## NDUFS1 (NADH-ubiquinone oxidoreductase 75 kDa subunit, mitochondrial) in Macaca mulatta [A0A1D5Q8E8]

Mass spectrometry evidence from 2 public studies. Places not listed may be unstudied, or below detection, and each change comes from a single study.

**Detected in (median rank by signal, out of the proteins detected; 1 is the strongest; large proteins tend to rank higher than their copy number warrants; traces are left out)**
- heart; no. 76 of 3300 (1 study)
- kidney; no. 180 of 5900 (1 study)
- supramarginal gyrus; no. 190 of 6200 (1 study)
- frontal pole; no. 190 of 6000 (1 study)
- superior temporal gyrus; no. 190 of 6000 (1 study)
- hippocampus; no. 190 of 5800 (1 study)
- hypothalamus; no. 230 of 6100 (1 study)
- adrenal gland; no. 290 of 7100 (1 study)
- pituitary gland; no. 320 of 7200 (1 study)
- skeletal muscle; no. 180 of 2000 (1 study)
- thymus; no. 330 of 6800 (1 study)
- duodenum; no. 340 of 5900 (1 study)
- cecum; no. 390 of 6500 (1 study)
- stomach; no. 460 of 6600 (1 study)
- ileocecum; no. 430 of 5300 (1 study)
- primary visual cortex; no. 210 of 1200 (1 study)
- pancreas; no. 440 of 5300 (1 study)
- thyroid gland; no. 470 of 5000 (1 study)
- facial skin; no. 390 of 3400 (1 study)
- fallopian tube; no. 540 of 6400 (1 study)
- skin of back; no. 520 of 5300 (1 study)
- entorhinal cortex; no. 260 of 1300 (1 study)
- dorsolateral prefrontal cortex; no. 250 of 1100 (1 study)
- liver; no. 530 of 4900 (1 study)
- aortic arch; no. 550 of 4800 (1 study)
- carotid artery; no. 620 of 4500 (1 study)
- femoral artery; no. 560 of 3500 (1 study)
- spleen; no. 790 of 6400 (1 study)
- lung; no. 800 of 6200 (1 study)
- uterus; no. 750 of 4800 (1 study)
- femoral vein; no. 650 of 3300 (1 study)
- ovary; no. 790 of 4400 (1 study)